Title: SAUSA300_2580 Isochorismatase family protein, Staphylococcus aureus

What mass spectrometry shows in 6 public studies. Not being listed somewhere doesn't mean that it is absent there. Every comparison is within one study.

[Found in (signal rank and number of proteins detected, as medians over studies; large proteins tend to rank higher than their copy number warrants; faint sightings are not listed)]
* cultured cells; rank 790 of 1400 (6 studies, 290 to 860)

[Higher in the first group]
* Staphylococcus aureus USA300 Lac (JE2) cells; 6 µM L15 (5 h) vs DMSO: 1.9× (n=4)
* cells of Staphylococcus aureus USA300 LAC grown in TSB; 16 h vs 3 h of growth: 1.9× (n=4)
* secreted proteins from Staphylococcus aureus USA300 LAC cultures grown in TSB; 16 h vs 3 h of growth: 2.5× (n=4)
* Staphylococcus aureus JE2 (MRSA) cultures grown on agar; growth on bovine serum vs growth on BHI: 1.9× (n=5)

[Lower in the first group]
* Staphylococcus aureus JE2 (MRSA) cultures grown on agar; growth in milk vs growth on bovine serum: 1.5× (n=5)